Title: RAB22A, member RAS oncogene family (RAB22A), Sus scrofa

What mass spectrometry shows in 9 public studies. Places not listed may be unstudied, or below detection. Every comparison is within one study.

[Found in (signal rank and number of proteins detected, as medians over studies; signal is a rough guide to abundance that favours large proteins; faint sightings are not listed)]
lung [no. 1000 of 6100 (1 study)]
granulosa cells [no. 1200 of 4300 (1 study)]
artery [no. 1100 of 2100 (1 study)]
anterior pituitary cells [no. 2100 of 6400 (1 study)]
caudate nucleus [no. 2100 of 5100 (1 study)]
cerebral cortex [no. 2700 of 4600 (1 study)]
pancreatic ductal organoids [no. 3700 of 8300 (1 study)]
right atrium [no. 3400 of 5200 (1 study)]
left atrium [no. 3600 of 5200 (1 study)]
pancreas [no. 4300 of 6900 (1 study)]

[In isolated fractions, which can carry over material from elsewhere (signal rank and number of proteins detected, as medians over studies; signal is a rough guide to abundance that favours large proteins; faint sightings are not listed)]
seminal plasma, extracellular vesicles [no. 510 of 1800 (1 study)]